Small ribosomal subunit protein uS4 (rpsD), Bacteroides thetaiotaomicron

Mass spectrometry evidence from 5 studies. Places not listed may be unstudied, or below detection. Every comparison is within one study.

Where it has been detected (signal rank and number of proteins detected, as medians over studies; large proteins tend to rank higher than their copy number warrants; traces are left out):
- cultured cells	no. 82 of 1900 (4 studies, 72 to 150)
- cultured cells (Bacteroides thetaiotaomicron with Agathobacter rectalis)	no. 89 of 2000 (1 study)

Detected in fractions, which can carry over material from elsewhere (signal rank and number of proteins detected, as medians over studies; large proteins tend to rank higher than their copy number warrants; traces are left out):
- cultured cells, membranes	no. 70 of 3200 (1 study)